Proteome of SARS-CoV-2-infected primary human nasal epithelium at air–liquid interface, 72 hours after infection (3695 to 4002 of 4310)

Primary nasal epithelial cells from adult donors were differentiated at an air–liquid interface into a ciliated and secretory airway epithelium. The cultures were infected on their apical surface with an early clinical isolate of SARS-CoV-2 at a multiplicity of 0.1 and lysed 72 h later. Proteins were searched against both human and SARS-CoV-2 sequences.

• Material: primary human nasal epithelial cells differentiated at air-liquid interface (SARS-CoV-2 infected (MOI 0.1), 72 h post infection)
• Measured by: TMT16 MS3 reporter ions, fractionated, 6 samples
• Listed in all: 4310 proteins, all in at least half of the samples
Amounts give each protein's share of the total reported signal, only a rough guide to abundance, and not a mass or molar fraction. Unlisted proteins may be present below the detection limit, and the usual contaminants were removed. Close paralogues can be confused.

| gene name | protein | amount (ppm) |
| --- | --- | --- |
| TRMT2A | tRNA (uracil-5-)-methyltransferase homolog A | 4.9 |
| PPP1R2/PPP1R2B | Protein phosphatase inhibitor 2 | 4.9 |
| TMPRSS2 | Transmembrane protease serine 2 | 4.9 |
| HDDC2 | 5'-deoxynucleotidase HDDC2 | 4.9 |
| DRC7 | Dynein regulatory complex subunit 7 | 4.9 |
| RRAGC/RRAGD | Ras-related GTP-binding protein C | 4.8 |
| LEMD3 | Inner nuclear membrane protein Man1 | 4.8 |
| PDLIM7 | PDZ and LIM domain protein 7 | 4.8 |
| CAPN7 | Calpain-7 | 4.8 |
| SNX18 | Sorting nexin-18 | 4.8 |
| AKAP8L | A-kinase anchor protein 8-like | 4.8 |
| POGLUT1 | Protein O-glucosyltransferase 1 | 4.8 |
| PIH1D1 | PIH1 domain-containing protein 1 | 4.8 |
| RRP1 | Ribosomal RNA processing protein 1 homolog A | 4.7 |
| POLD1 | DNA polymerase delta catalytic subunit | 4.7 |
| SPECC1 | Cytospin-B | 4.7 |
| ELOA | Elongin-A | 4.6 |
| TACC1 | Transforming acidic coiled-coil-containing protein 1 | 4.6 |
| ABHD12 | Lysophosphatidylserine lipase ABHD12 | 4.6 |
| RNF31 | E3 ubiquitin-protein ligase RNF31 | 4.6 |
| CFAP54 | Cilia- and flagella-associated protein 54 | 4.6 |
| RING1 | E3 ubiquitin-protein ligase RING1 | 4.6 |
| DNTTIP1 | Deoxynucleotidyltransferase terminal-interacting protein 1 | 4.6 |
| DNASE2 | Deoxyribonuclease-2-alpha | 4.6 |
| ARVCF | Splicing regulator ARVCF | 4.6 |
| RASA1 | Ras GTPase-activating protein 1 | 4.6 |
| USP24 | Ubiquitin carboxyl-terminal hydrolase 24 | 4.6 |
| DNAAF9 | Dynein axonemal assembly factor 9 | 4.6 |
| WNK3 | Serine/threonine-protein kinase WNK3 | 4.6 |
| CCP110 | Centriolar coiled-coil protein of 110 kDa | 4.6 |
| WDR46 | WD repeat-containing protein 46 | 4.6 |
| RGS22 | Regulator of G-protein signaling 22 | 4.6 |
| AP1G2 | AP-1 complex subunit gamma-like 2 | 4.5 |
| INTS12 | Integrator complex subunit 12 | 4.5 |
| GOLGA7/GOLGA7B | Golgin subfamily A member 7 | 4.5 |
| TFIP11 | Tuftelin-interacting protein 11 | 4.5 |
| PI4KA | Phosphatidylinositol 4-kinase alpha | 4.5 |
| MMAA | Methylmalonic aciduria type A protein, mitochondrial | 4.5 |
| ISY1 | Pre-mRNA-splicing factor ISY1 homolog | 4.5 |
| SMPD4 | Sphingomyelin phosphodiesterase 4 | 4.5 |
| TSPAN15 | Tetraspanin-15 | 4.5 |
| SRM | Spermidine synthase | 4.5 |
| CMPK2 | UMP-CMP kinase 2, mitochondrial | 4.5 |
| AGTRAP | Type-1 angiotensin II receptor-associated protein | 4.5 |
| SNTN | Sentan | 4.4 |
| TUBGCP2 | Gamma-tubulin complex component 2 | 4.4 |
| NBEAL1 | Neurobeachin-like protein 1 | 4.4 |
| SLC43A2 | Large neutral amino acids transporter small subunit 4 | 4.4 |
| PHACTR4 | Phosphatase and actin regulator 4 | 4.4 |
| EXOC6B | Exocyst complex component 6B | 4.4 |
| SAT2 | Thialysine N-epsilon-acetyltransferase | 4.4 |
| DNTTIP2 | Deoxynucleotidyltransferase terminal-interacting protein 2 | 4.4 |
| LAMTOR3 | Ragulator complex protein LAMTOR3 | 4.4 |
| INPP5K | Inositol polyphosphate 5-phosphatase K | 4.3 |
| BAG2 | BAG family molecular chaperone regulator 2 | 4.3 |
| SPATA33 | Spermatogenesis-associated protein 33 | 4.3 |
| SMNDC1 | Survival of motor neuron-related-splicing factor 30 | 4.3 |
| DNAJB4 | DnaJ homolog subfamily B member 4 | 4.3 |
| XAB2 | Pre-mRNA-splicing factor SYF1 | 4.3 |
| DDX47 | Probable ATP-dependent RNA helicase DDX47 | 4.3 |
| AHI1 | Jouberin | 4.3 |
| MGAT1 | Alpha-1,3-mannosyl-glycoprotein 2-beta-N-acetylglucosaminyltransferase | 4.3 |
| ERN2 | Serine/threonine-protein kinase/endoribonuclease IRE2 | 4.3 |
| NRDE2 | Nuclear exosome regulator NRDE2 | 4.3 |
| RCOR1 | REST corepressor 1 | 4.3 |
| FBF1 | Fas-binding factor 1 | 4.3 |
| EFR3A | Protein EFR3 homolog A | 4.3 |
| NSRP1 | Nuclear speckle splicing regulatory protein 1 | 4.2 |
| TOMM22 | Mitochondrial import receptor subunit TOM22 homolog | 4.2 |
| CDHR3 | Cadherin-related family member 3 | 4.2 |
| GOLPH3L | Golgi phosphoprotein 3-like | 4.2 |
| MUL1 | Mitochondrial ubiquitin ligase activator of NFKB 1 | 4.2 |
| LRRC1 | Leucine-rich repeat-containing protein 1 | 4.2 |
| PRKAB1 | 5'-AMP-activated protein kinase subunit beta-1 | 4.2 |
| WDR36 | WD repeat-containing protein 36 | 4.2 |
| MTX3 | Metaxin-3 | 4.2 |
| TDRD7 | Tudor domain-containing protein 7 | 4.2 |
| EHD2 | EH domain-containing protein 2 | 4.2 |
| MEMO1 | Protein MEMO1 | 4.2 |
| MRPS22 | Small ribosomal subunit protein mS22 | 4.1 |
| UBE4B | Ubiquitin conjugation factor E4 B | 4.1 |
| SP100 | Nuclear autoantigen Sp-100 | 4.1 |
| KMT2A | Histone-lysine N-methyltransferase 2A | 4.1 |
| NUFIP2 | FMR1-interacting protein NUFIP2 | 4.1 |
| IGFBP7 | Insulin-like growth factor-binding protein 7 | 4.1 |
| PIP4P1 | Type 1 phosphatidylinositol 4,5-bisphosphate 4-phosphatase | 4.1 |
| TRMT5 | tRNA (guanine(37)-N(1))-methyltransferase | 4.1 |
| ITCH | E3 ubiquitin-protein ligase Itchy homolog | 4.1 |
| PLAC8 | Placenta-specific gene 8 protein | 4 |
| CHMP6 | Charged multivesicular body protein 6 | 4 |
| EIF2B2 | Translation initiation factor eIF2B subunit beta | 4 |
| LY75 | Lymphocyte antigen 75 | 4 |
| PRPF38A | Pre-mRNA-splicing factor 38A | 4 |
| RABAC1 | Prenylated Rab acceptor protein 1 | 4 |
| NDE1 | Nuclear distribution protein nudE homolog 1 | 4 |
| ARMCX3 | Armadillo repeat-containing X-linked protein 3 | 4 |
| EPB41L5 | Band 4.1-like protein 5 | 4 |
| RAB24 | Ras-related protein Rab-24 | 4 |
| RBM19 | Probable RNA-binding protein 19 | 4 |
| SHMT1 | Serine hydroxymethyltransferase, cytosolic | 4 |
| NEK10 | Serine/threonine-protein kinase Nek10 | 4 |
| TCTE1 | Dynein regulatory complex subunit 5 | 4 |
| SBF1 | Myotubularin-related protein 5 | 4 |
| NOP16 | Nucleolar protein 16 | 4 |
| MCAM | Cell surface glycoprotein MUC18 | 4 |
| TMX4 | Thioredoxin-related transmembrane protein 4 | 4 |
| DUSP14 | Dual specificity protein phosphatase 14 | 4 |
| KRR1 | KRR1 small subunit processome component homolog | 4 |
| TRAPPC12 | Trafficking protein particle complex subunit 12 | 4 |
| NAA30 | N-alpha-acetyltransferase 30 | 3.9 |
| GCSH | Glycine cleavage system H protein, mitochondrial | 3.9 |
| GATC | Glutamyl-tRNA(Gln) amidotransferase subunit C, mitochondrial | 3.9 |
| CADM4 | Cell adhesion molecule 4 | 3.9 |
| HS1BP3 | HCLS1-binding protein 3 | 3.9 |
| WTAP | Pre-mRNA-splicing regulator WTAP | 3.9 |
| GALNT1 | Polypeptide N-acetylgalactosaminyltransferase 1 | 3.9 |
| TBC1D23 | TBC1 domain family member 23 | 3.9 |
| SUOX | Sulfite oxidase, mitochondrial | 3.9 |
| NAGLU | Alpha-N-acetylglucosaminidase | 3.9 |
| GPCPD1 | Glycerophosphocholine phosphodiesterase GPCPD1 | 3.9 |
| OSBPL9 | Oxysterol-binding protein-related protein 9 | 3.9 |
| PARP10 | Protein mono-ADP-ribosyltransferase PARP10 | 3.9 |
| PI4K2A | Phosphatidylinositol 4-kinase type 2-alpha | 3.9 |
| USP19 | Ubiquitin carboxyl-terminal hydrolase 19 | 3.9 |
| AHR | Aryl hydrocarbon receptor | 3.8 |
| CHMP4C | Charged multivesicular body protein 4c | 3.8 |
| TLL2/BMP1/TLL1 | Tolloid-like protein 2 | 3.8 |
| FAIM | Fas apoptotic inhibitory molecule 1 | 3.8 |
| YTHDF3 | YTH domain-containing family protein 3 | 3.8 |
| CYTH2/CYTH3 | Cytohesin-2 | 3.8 |
| CRYZL1 | Quinone oxidoreductase-like protein 1 | 3.8 |
| CD99 | CD99 antigen | 3.8 |
| CLPB | Mitochondrial disaggregase | 3.8 |
| PPP1CC | Serine/threonine-protein phosphatase PP1-gamma catalytic subunit | 3.8 |
| HMGCS2 | Hydroxymethylglutaryl-CoA synthase, mitochondrial | 3.8 |
| RNF14 | E3 ubiquitin-protein ligase RNF14 | 3.8 |
| IQCE | IQ domain-containing protein E | 3.8 |
| ELMO3 | Engulfment and cell motility protein 3 | 3.8 |
| DCAF1 | DDB1- and CUL4-associated factor 1 | 3.7 |
| PPP6R3 | Serine/threonine-protein phosphatase 6 regulatory subunit 3 | 3.7 |
| EEFSEC | Selenocysteine-specific elongation factor | 3.7 |
| POLD2 | DNA polymerase delta subunit 2 | 3.7 |
| BABAM2 | BRISC and BRCA1-A complex member 2 | 3.7 |
| PAFAH1B2 | Platelet-activating factor acetylhydrolase IB subunit alpha2 | 3.7 |
| NOL6 | Nucleolar protein 6 | 3.7 |
| PSMG4 | Proteasome assembly chaperone 4 | 3.7 |
| GSDME | Gasdermin-E | 3.7 |
| PDE6D | Retinal rod rhodopsin-sensitive cGMP 3',5'-cyclic phosphodiesterase subunit delta | 3.7 |
| FAM169A | Soluble lamin-associated protein of 75 kDa | 3.7 |
| SIRT2 | NAD-dependent protein deacetylase sirtuin-2 | 3.7 |
| DOP1B | Protein DOP1B | 3.7 |
| NELFE | Negative elongation factor E | 3.7 |
| SLC4A2 | Anion exchange protein 2 | 3.7 |
| CEP120 | Centrosomal protein of 120 kDa | 3.7 |
| PPIE | Peptidyl-prolyl cis-trans isomerase E | 3.7 |
| MRPL17 | Large ribosomal subunit protein bL17m | 3.7 |
| GLRX5 | Glutaredoxin-related protein 5, mitochondrial | 3.6 |
| POM121/POM121C/POMZP3 | Nuclear envelope pore membrane protein POM 121 | 3.6 |
| GPR89A/GPR89B | Golgi pH regulator A | 3.6 |
| CYP51A1 | Lanosterol 14-alpha demethylase | 3.6 |
| CLCC1 | Chloride channel CLIC-like protein 1 | 3.6 |
| COQ8B | Atypical kinase COQ8B, mitochondrial | 3.6 |
| ANKRD17 | Ankyrin repeat domain-containing protein 17 | 3.6 |
| MOSPD2 | Motile sperm domain-containing protein 2 | 3.6 |
| RAD21 | Double-strand-break repair protein rad21 homolog | 3.6 |
| ARFGEF3 | Brefeldin A-inhibited guanine nucleotide-exchange protein 3 | 3.6 |
| ERC1 | ELKS/Rab6-interacting/CAST family member 1 | 3.5 |
| SNX9 | Sorting nexin-9 | 3.5 |
| INPP4B | Inositol polyphosphate 4-phosphatase type II | 3.5 |
| YIPF6 | Protein YIPF6 | 3.5 |
| TSPAN14 | Tetraspanin-14 | 3.5 |
| CARM1 | Histone-arginine methyltransferase CARM1 | 3.5 |
| CHCHD6 | MICOS complex subunit MIC25 | 3.5 |
| KIAA1671 | Uncharacterized protein KIAA1671 | 3.5 |
| KIAA0319L | Dyslexia-associated protein KIAA0319-like protein | 3.5 |
| MTIF3 | Translation initiation factor IF-3, mitochondrial | 3.5 |
| KRTCAP3 | Keratinocyte-associated protein 3 | 3.5 |
| CLDN7 | Claudin-7 | 3.5 |
| PPP1R11 | E3 ubiquitin-protein ligase PPP1R11 | 3.5 |
| SMYD5 | Protein-lysine N-trimethyltransferase SMYD5 | 3.4 |
| KGD4 | Alpha-ketoglutarate dehydrogenase component 4 | 3.4 |
| WDR87 | WD repeat-containing protein 87 | 3.4 |
| EPM2AIP1 | EPM2A-interacting protein 1 | 3.4 |
| IRAK1/NEK2 | Interleukin-1 receptor-associated kinase 1 | 3.4 |
| GTF3C3 | General transcription factor 3C polypeptide 3 | 3.4 |
| CXADR | Coxsackievirus and adenovirus receptor | 3.4 |
| ARK2N | Protein ARK2N | 3.4 |
| LRCH4 | Leucine-rich repeat and calponin homology domain-containing protein 4 | 3.4 |
| STX17 | Syntaxin-17 | 3.4 |
| PSMG1 | Proteasome assembly chaperone 1 | 3.4 |
| UBFD1 | Ubiquitin domain-containing protein UBFD1 | 3.4 |
| PNISR | Arginine/serine-rich protein PNISR | 3.4 |
| TBL3 | Transducin beta-like protein 3 | 3.4 |
| ELP3 | Elongator complex protein 3 | 3.4 |
| CD81 | CD81 antigen | 3.4 |
| TTC38 | Tetratricopeptide repeat protein 38 | 3.3 |
| MAP7D1 | MAP7 domain-containing protein 1 | 3.3 |
| LPCAT4 | Lysophospholipid acyltransferase LPCAT4 | 3.3 |
| FARP2 | FERM, ARHGEF and pleckstrin domain-containing protein 2 | 3.3 |
| SIN3A | Paired amphipathic helix protein Sin3a | 3.3 |
| ARHGEF16 | Rho guanine nucleotide exchange factor 16 | 3.3 |
| CRACR2A | EF-hand calcium-binding domain-containing protein 4B | 3.3 |
| NBEAL2 | Neurobeachin-like protein 2 | 3.3 |
| PNPLA6 | Patatin-like phospholipase domain-containing protein 6 | 3.3 |
| NADSYN1 | Glutamine-dependent NAD(+) synthetase | 3.3 |
| SMIM7 | Small integral membrane protein 7 | 3.3 |
| SPG11 | Spatacsin | 3.2 |
| ASMTL | Probable bifunctional dTTP/UTP pyrophosphatase/methyltransferase protein | 3.2 |
| DOCK1 | Dedicator of cytokinesis protein 1 | 3.2 |
| AACS | Acetoacetyl-CoA synthetase | 3.2 |
| PDLIM2 | PDZ and LIM domain protein 2 | 3.2 |
| TBCC | Tubulin-specific chaperone C | 3.2 |
| EXPH5 | Exophilin-5 | 3.2 |
| CNOT3 | CCR4-NOT transcription complex subunit 3 | 3.2 |
| MOB2 | MOB kinase activator 2 | 3.2 |
| PTPN13 | Tyrosine-protein phosphatase non-receptor type 13 | 3.2 |
| ANKMY2 | Ankyrin repeat and MYND domain-containing protein 2 | 3.2 |
| AKNA | Microtubule organization protein AKNA | 3.2 |
| VCPIP1 | Deubiquitinating protein VCPIP1 | 3.2 |
| CCNT2 | Cyclin-T2 | 3.2 |
| XPOT | Exportin-T | 3.2 |
| YIF1B | Protein YIF1B | 3.1 |
| ARMC9 | LisH domain-containing protein ARMC9 | 3.1 |
| NDUFAF2 | NADH dehydrogenase [ubiquinone] 1 alpha subcomplex assembly factor 2 | 3.1 |
| GUF1 | Translation factor GUF1, mitochondrial | 3.1 |
| ETV6 | Transcription factor ETV6 | 3.1 |
| GRK2 | Beta-adrenergic receptor kinase 1 | 3.1 |
| Q6ZSR9 | Uncharacterized protein FLJ45252 | 3.1 |
| GADD45GIP1 | Large ribosomal subunit protein mL64 | 3.1 |
| VARS2 | Valine--tRNA ligase, mitochondrial | 3.1 |
| NIPBL | Nipped-B-like protein | 3.1 |
| LNPK | Endoplasmic reticulum junction formation protein lunapark | 3.1 |
| ARRDC1 | Arrestin domain-containing protein 1 | 3.1 |
| BRI3BP/ARHGEF17 | BRI3-binding protein | 3.1 |
| ATXN7L3B | Ataxin-7-like protein 3B | 3.1 |
| ERCC2 | General transcription and DNA repair factor IIH helicase subunit XPD | 3.1 |
| SQLE | Squalene monooxygenase | 3.1 |
| MISP3 | Uncharacterized protein MISP3 | 3.1 |
| UBR2 | E3 ubiquitin-protein ligase UBR2 | 3.1 |
| ING1 | Inhibitor of growth protein 1 | 3.1 |
| CDC73 | Parafibromin | 3 |
| BCAP29 | B-cell receptor-associated protein 29 | 3 |
| CC2D1B | Coiled-coil and C2 domain-containing protein 1B | 3 |
| PRKCZ | Protein kinase C zeta type | 3 |
| PDP1 | [Pyruvate dehydrogenase [acetyl-transferring]]-phosphatase 1, mitochondrial | 3 |
| CD74 | HLA class II histocompatibility antigen gamma chain | 3 |
| FRG1 | Protein FRG1 | 3 |
| SCYL1 | N-terminal kinase-like protein | 3 |
| CFAP74 | Cilia- and flagella-associated protein 74 | 3 |
| BBS5 | BBSome complex member BBS5 | 3 |
| EXOC6 | Exocyst complex component 6 | 3 |
| EPS15 | Epidermal growth factor receptor substrate 15 | 3 |
| TOR4A | Torsin-4A | 3 |
| KIAA1143 | Uncharacterized protein KIAA1143 | 3 |
| CSNK1E | Casein kinase I isoform epsilon | 3 |
| KHNYN | Protein KHNYN | 3 |
| PRRC2B | Protein PRRC2B | 2.9 |
| RFC3 | Replication factor C subunit 3 | 2.9 |
| KRI1 | Protein KRI1 homolog | 2.9 |
| IVL | Involucrin | 2.9 |
| DNAJC16 | DnaJ homolog subfamily C member 16 | 2.9 |
| MAEA | E3 ubiquitin-protein transferase MAEA | 2.9 |
| MFGE8 | Lactadherin | 2.9 |
| PRKD2 | Serine/threonine-protein kinase D2 | 2.9 |
| MRPL15 | Large ribosomal subunit protein uL15m | 2.9 |
| DDX27 | Probable ATP-dependent RNA helicase DDX27 | 2.9 |
| PIGS | GPI-anchor transamidase component PIGS | 2.9 |
| ZKSCAN1 | Zinc finger protein with KRAB and SCAN domains 1 | 2.9 |
| GNE | Bifunctional UDP-N-acetylglucosamine 2-epimerase/N-acetylmannosamine kinase | 2.9 |
| SMG6 | Telomerase-binding protein EST1A | 2.8 |
| CFL2 | Cofilin-2 | 2.8 |
| UBE2E2 | Ubiquitin-conjugating enzyme E2 E2 | 2.8 |
| WASHC3 | WASH complex subunit 3 | 2.8 |
| ZNF512B | Zinc finger protein 512B | 2.8 |
| LARP4B | La-related protein 4B | 2.8 |
| VAV1 | Proto-oncogene vav | 2.8 |
| NSUN7 | Putative methyltransferase NSUN7 | 2.8 |
| BCKDK | Branched-chain alpha-ketoacid dehydrogenase kinase | 2.8 |
| GNG12 | Guanine nucleotide-binding protein G(I)/G(S)/G(O) subunit gamma-12 | 2.8 |
| DDX52 | Probable ATP-dependent RNA helicase DDX52 | 2.8 |
| GRHL2 | Grainyhead-like protein 2 homolog | 2.7 |
| MFF | Mitochondrial fission factor | 2.7 |
| ELP2 | Elongator complex protein 2 | 2.7 |
| SUPT6H | Transcription elongation factor SPT6 | 2.7 |
| STRN3 | Striatin-3 | 2.7 |
| SPTLC2 | Serine palmitoyltransferase 2 | 2.7 |
| PITPNM3 | Membrane-associated phosphatidylinositol transfer protein 3 | 2.7 |
| HMCES | Abasic site processing protein HMCES | 2.7 |
| LDLR | Low-density lipoprotein receptor | 2.7 |
| RBM42 | RNA-binding protein 42 | 2.7 |
| SUN2 | SUN domain-containing protein 2 | 2.7 |
| ATPAF2 | ATP synthase mitochondrial F1 complex assembly factor 2 | 2.7 |
| PDIA5 | Protein disulfide-isomerase A5 | 2.7 |
| SSU72 | RNA polymerase II subunit A C-terminal domain phosphatase SSU72 | 2.7 |
| SDCCAG8 | Serologically defined colon cancer antigen 8 | 2.7 |
| EHBP1L1 | EH domain-binding protein 1-like protein 1 | 2.7 |
| P4HA2 | Prolyl 4-hydroxylase subunit alpha-2 | 2.7 |
| ARHGEF12 | Rho guanine nucleotide exchange factor 12 | 2.7 |
| RHBDL2 | Rhomboid-related protein 2 | 2.6 |
| PPP1R8 | Nuclear inhibitor of protein phosphatase 1 | 2.6 |
| PLD2 | Phospholipase D2 | 2.6 |
| TLR3 | Toll-like receptor 3 | 2.6 |
| RSPH10B/RSPH10B2 | Radial spoke head 10 homolog B | 2.6 |
| NR2F1/NR2F2/NR2F6 | COUP transcription factor 1 | 2.6 |
| AAGAB | Alpha- and gamma-adaptin-binding protein p34 | 2.6 |
| TRIM21 | E3 ubiquitin-protein ligase TRIM21 | 2.6 |
| SOWAHC | Ankyrin repeat domain-containing protein SOWAHC | 2.6 |
| GTF3C5 | General transcription factor 3C polypeptide 5 | 2.6 |